At1g51730 Ubiquitin-conjugating enzyme family protein in Arabidopsis thaliana

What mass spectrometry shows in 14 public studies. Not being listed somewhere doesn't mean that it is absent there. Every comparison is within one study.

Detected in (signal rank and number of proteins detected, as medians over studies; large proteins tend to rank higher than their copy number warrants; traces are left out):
- mature pollen — rank 1900 of 3700 (1 study)
- whole plant — rank 3000 of 7700 (2 studies, 2600 to 3400)
- seedling — rank 2800 of 5400 (9 studies, middle half 1800 to 3000)
- seed — rank 3600 of 7800 (1 study)
- root — rank 4700 of 7800 (2 studies, 4200 to 5200)

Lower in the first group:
- carbon starvation vs control with carbon, in Arabidopsis thaliana Col-0 plants: 1.8x (n=4)